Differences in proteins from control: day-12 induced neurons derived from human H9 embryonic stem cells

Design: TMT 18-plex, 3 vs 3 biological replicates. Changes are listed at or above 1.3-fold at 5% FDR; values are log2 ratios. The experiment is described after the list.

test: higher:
gene	log2 ratio	consistent replicates
LAMA1	+2.4	3/3
LAMB1	+2.1	3/3
LAMC1	+2.0	3/3
NID1	+2.0	3/3
NID2	+1.2	3/3
MCCC1	+1.1	3/3
U2AF1	+1.0	3/3
PRAF2	+1.0	3/3
MRPS12	+1.0	3/3
FN1	+1.0	3/3
L1TD1	+0.9	3/3
LAMB2	+0.8	3/3
IFT27	+0.8	3/3
FAHD1	+0.8	3/3
SPARC	+0.7	3/3
CNPY2	+0.7	3/3
DSTN	+0.7	3/3
CAT	+0.7	3/3
LOXL2	+0.7	3/3
GNB1	+0.7	3/3
MBOAT2	+0.7	3/3
MOB4	+0.7	3/3
COL1A1	+0.6	3/3
PTGS1	+0.6	3/3
COL18A1	+0.6	3/3
ABCD2	+0.6	3/3
PGP	+0.6	3/3
COL4A2	+0.6	3/3
VAPA	+0.6	3/3
ILVBL	+0.6	3/3
UNC45B	+0.6	3/3
TUBA1C	+0.6	3/3
VDAC2	+0.5	3/3
BANF1	+0.5	3/3
EPHX1	+0.5	3/3
HS3ST3A1	+0.5	3/3
CYP20A1	+0.5	3/3
MRPS6	+0.5	3/3
ATP5F1E	+0.5	3/3
MTAP	+0.5	3/3
APIP	+0.5	3/3
RPS12	+0.5	3/3
LRRC59	+0.5	3/3
LMAN1	+0.5	3/3
SYVN1	+0.5	3/3
CISD2	+0.5	3/3
NPC2	+0.5	3/3
ALDH1A1	+0.5	3/3
ANP32E	+0.5	3/3
UCHL1	+0.4	3/3
SLC25A5	+0.4	3/3
TMEM120B	+0.4	3/3
VAPB	+0.4	3/3
CYBC1	+0.4	3/3
NEUROD1	+0.4	3/3
TMEM205	+0.4	3/3
APMAP	+0.4	3/3
TMEM109	+0.4	3/3
H3C1	+0.4	3/3
SERPINH1	+0.4	3/3
ANXA4	+0.4	3/3
TUBA4A	+0.4	3/3
PON2	+0.4	3/3
DHRS7	+0.4	3/3
H4C1	+0.4	3/3
CMBL	+0.4	3/3
PBXIP1	+0.4	3/3
ERLIN1	+0.4	3/3
MYH14	+0.4	3/3
TMEM43	+0.4	3/3
TOMM40	+0.4	3/3
NARF	+0.4	3/3
UQCRH	+0.4	3/3
POLR1D	+0.4	3/3
EBNA1BP2	+0.4	3/3
TMX1	+0.4	3/3
TUBB2A	+0.4	3/3
AOX1	+0.4	3/3
AGRN	+0.4	3/3
WFIKKN1	+0.4	3/3
PXDN	+0.4	3/3
GPAA1	+0.4	3/3
MANF	+0.4	3/3
EMC3	+0.4	3/3
MFGE8	+0.4	3/3

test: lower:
gene name	log2 ratio	consistent replicates
CRYZ	-4.5	3/3
RETREG2	-2.6	3/3
EIF4EBP1	-1.5	3/3
HSPA1L	-1.4	3/3
REEP3	-1.3	3/3
ANXA1	-1.2	3/3
BASP1	-1.1	3/3
STMN1	-1.1	3/3
DBI	-1.1	3/3
SS18	-1.0	3/3
COX5B	-1.0	3/3
CALM1	-0.9	3/3
EIF4EBP2	-0.9	3/3
NLRP2	-0.9	3/3
TMSB10	-0.8	3/3
JPT1	-0.8	3/3
LAMTOR5	-0.8	3/3
REEP1	-0.8	3/3
TCEAL1	-0.8	3/3
LDHA	-0.7	3/3
COX5A	-0.7	3/3
CLTB	-0.7	3/3
APBA1	-0.7	3/3
ATP5PF	-0.7	3/3
MTIF3	-0.7	3/3
ERH	-0.7	3/3
PTMS	-0.7	3/3
ENSA	-0.7	3/3
REEP4	-0.7	3/3
ARPP19	-0.6	3/3
MARCKSL1	-0.6	3/3
PPP3R1	-0.6	3/3
SHF	-0.6	3/3
GPRASP2	-0.6	3/3
MTPN	-0.6	3/3
GLRX5	-0.6	3/3
PTMA	-0.6	3/3
SCG3	-0.5	3/3
C1orf52	-0.5	3/3
HSPA1A	-0.5	3/3
CLTA	-0.5	3/3
MYCBP	-0.5	3/3
HYPK	-0.5	3/3
CRABP1	-0.4	3/3
PRRT1	-0.4	3/3
COPRS	-0.4	3/3
SCG2	-0.4	3/3
MXRA7	-0.4	3/3
MYL3	-0.4	3/3
PMEL	-0.4	3/3
PJA1	-0.4	3/3
CALCOCO1	-0.4	3/3
MIEN1	-0.4	3/3
VGF	-0.4	3/3

The two groups: FAM134A/B/C and TEX264 quadruple knockout vs wild type. Stem-cell-derived human neurons lacking four ER-phagy receptors (the three FAM134 paralogues and TEX264) were compared with wild-type neurons after twelve days of NGN2-induced differentiation from H9 embryonic stem cells. TEX264 is an ER membrane protein that, like the FAM134 proteins, carries an LC3-interacting motif and can target ER for autophagic degradation. The design builds up receptor losses step by step to see how much each contributes to ER turnover during neurogenesis.

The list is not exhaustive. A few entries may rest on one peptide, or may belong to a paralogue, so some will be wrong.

The most increased proteins are extracellular-matrix components such as laminin chains, nidogens, fibronectin and collagens, some of which are also supplied by the Matrigel coating, and ER proteins overall are modestly raised. REEP1, REEP3 and REEP4 are lower, and FAM134A (RETREG2) is strongly reduced. TEX264 itself is only slightly lower than in wild type in these data, so its loss is not clearly evident from the proteome.